# PF3D7_1356800, Serine/threonine protein kinase, putative in Plasmodium falciparum

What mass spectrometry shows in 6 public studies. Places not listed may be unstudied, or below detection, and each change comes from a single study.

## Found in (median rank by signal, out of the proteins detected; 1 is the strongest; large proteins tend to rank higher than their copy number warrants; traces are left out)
cultured cells (Plasmodium falciparum with Homo sapiens): rank 1400 of 2600 (1 study)
asexual blood stage (Plasmodium falciparum with Homo sapiens): rank 2200 of 5900 (1 study)
gametocytes: rank 2400 of 4300 (1 study)

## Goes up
Plasmodium falciparum parasites in cultured human red blood cells, whole cell lysate | GID2 knockout vs wild type | 1.7-fold (n=5)

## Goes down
Plasmodium falciparum gametocytes in cultured human red blood cells | GD1 knockout vs wild type, day 3 | 1.6-fold (n=5)
Plasmodium falciparum gametocytes in cultured human red blood cells | GD1 knockout vs wild type, day 5 | 1.7-fold (n=5)
Plasmodium falciparum IGP2 gametocytes in cultured human red blood cells | DPL deletion vs wild type, day 6 | 1.6-fold (n=4)

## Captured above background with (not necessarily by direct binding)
GFP-trap pull-downs from nuclear extract of mixed-stage asexual Plasmodium falciparum 3D7 parasites | BDP1-GFP pull-down vs control beads | 3.4-fold (n=4)
anti-HA pull-downs from nuclear extract of mixed-stage asexual Plasmodium falciparum 3D7 parasites | BDP2-HA pull-down vs control beads | 2.5-fold (n=4)
histone H3 tail peptide pull-downs from nuclear extract of mixed-stage asexual Plasmodium falciparum 3D7 parasites | H3K4me2 peptide vs unmodified peptide | 2.1-fold (n=6)
streptavidin pull-downs from Plasmodium falciparum PfPhIL1-BirA-GFP blood-stage parasites vs streptavidin pull-downs from Plasmodium falciparum 3D7 blood-stage parasites | PhIL1-BirA-GFP with biotin vs wild-type 3D7 with biotin | 8.9-fold (n=2)
streptavidin pull-downs from Plasmodium falciparum 3D7-iGP stage III gametocytes grown in human erythrocytes | SPM3-BirA*-GFP pull-down vs parental control pull-down | 3.9-fold (n=3)